## PF3D7_1034900 (methionine--tRNA ligase) in Plasmodium falciparum [Q8IJ60]

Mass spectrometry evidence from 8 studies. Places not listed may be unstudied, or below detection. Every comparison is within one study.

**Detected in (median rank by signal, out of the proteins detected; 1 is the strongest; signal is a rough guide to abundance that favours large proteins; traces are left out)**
* asexual blood stage (Plasmodium falciparum with Homo sapiens)  no. 150 of 5900 (1 study)
* cultured cells  no. 140 of 3500 (3 studies, 140 to 370)
* stage V gametocytes  no. 160 of 2300 (1 study)
* cultured cells (Plasmodium falciparum with Homo sapiens)  no. 460 of 2500 (1 study)
* gametocytes  no. 900 of 4300 (1 study)

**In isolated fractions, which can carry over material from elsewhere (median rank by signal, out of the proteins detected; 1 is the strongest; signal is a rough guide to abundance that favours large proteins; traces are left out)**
* gametocytes, 45-60% sucrose fraction  no. 280 of 1700 (1 study)
* gametocytes, 25-35% sucrose fraction  no. 300 of 1600 (1 study)
* gametocytes, 35-45% sucrose fraction  no. 420 of 1700 (1 study)

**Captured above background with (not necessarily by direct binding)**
* streptavidin pull-downs from asynchronous blood-stage Plasmodium falciparum parasites with endogenously tagged AP4 mu subunit and C-terminally fused miniTurbo | rapalog vs no rapalog (C-terminal miniTurbo) | 2.2× (n=2)
* streptavidin pull-downs from asynchronous blood-stage Plasmodium falciparum parasites with endogenously tagged AP4 mu subunit and N-terminally fused miniTurbo | rapalog vs no rapalog (N-terminal miniTurbo) | 2× (n=2)